== Nitrososphaera viennensis NVIE_029920 HNH nuclease domain-containing protein ==

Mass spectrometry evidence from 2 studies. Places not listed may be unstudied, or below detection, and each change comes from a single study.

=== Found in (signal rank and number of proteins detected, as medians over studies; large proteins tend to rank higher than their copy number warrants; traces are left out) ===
* cultured cells; no. 760 of 1100 (2 studies, 720 to 810)

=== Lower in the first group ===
* 0.1 mM vs 2 mM inorganic carbon, with catalase — Nitrososphaera viennensis strain EN76 cultures — 1.9-fold (n=9)
* 0 mM vs 0.25 mM inorganic carbon, with pyruvate — Nitrososphaera viennensis strain EN76 cultures — 1.5-fold (n=5)